Peptide chain release factor 3 (prfC), Pseudomonas putida

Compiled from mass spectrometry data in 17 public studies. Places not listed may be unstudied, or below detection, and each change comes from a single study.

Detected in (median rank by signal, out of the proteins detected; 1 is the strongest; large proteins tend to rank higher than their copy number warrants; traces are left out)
- cultured cells | rank 760 of 2000 (16 studies, middle half 540 to 920)

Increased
- 2-aminoethylphosphonate as sole phosphorus source vs low phosphate [membrane-enriched fraction of cultured Pseudomonas putida BIRD-1 ΔaepXVW mutant cells]: 3.6x (n=3)
- p-coumarate added to D-alanine and L-malate vs D-alanine and L-malate alone [engineered Pseudomonas putida KT2440 strain grown in M9 minimal medium]: 1.7x (n=3)
- acetate-evolved clone vs parental strain, both grown in 100 mM acetate [genome-reduced Pseudomonas putida KT2440 SEM1.4 cells grown on acetate minimal medium]: 2.2x (n=4)
- gacA E197K and fabB L77P double mutant vs parental strain, both grown in 100 mM acetate [genome-reduced Pseudomonas putida KT2440 SEM1.4 cells grown on acetate minimal medium]: 1.9x (n=4)

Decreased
- fleQ deletion vs parent strain [engineered Pseudomonas putida KT2440 strain 2162 cells]: 1.7x (n=4)
- gacA deletion vs parent strain [engineered Pseudomonas putida KT2440 strain 2162 cells]: 2.8x (n=4)
- acetate vs glucose as carbon source [Pseudomonas putida KT2440 wild-type strain cultures]: 1.9x (n=3)
- 30 mM NaF vs no NaF in PP_3125 deletion [Pseudomonas putida KT2440 cells in early exponential growth]: 1.6x (n=3)
- 0.2 mM NaF vs no NaF in crcB deletion [Pseudomonas putida KT2440 cells in early exponential growth]: 1.6x (n=3)